**SDH2-1 Succinate dehydrogenase [ubiquinone] iron-sulfur subunit 1, mitochondrial in Oryza sativa**

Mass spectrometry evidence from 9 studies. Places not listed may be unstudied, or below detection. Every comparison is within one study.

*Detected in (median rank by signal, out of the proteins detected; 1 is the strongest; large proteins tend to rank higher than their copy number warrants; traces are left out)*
• leaf (Oryza sativa with Magnaporthe oryzae) | no. 390 of 2300 (1 study)
• anther | no. 390 of 1700 (1 study)
• cultured cells | no. 540 of 1900 (1 study)
• seedling | no. 850 of 4200 (1 study)
• shoot (Oryza sativa with Rhizoctonia solani) | no. 1000 of 4300 (1 study)
• shoot | no. 1100 of 4300 (1 study)
• leaf | no. 1600 of 6200 (5 studies, 580 to 2100)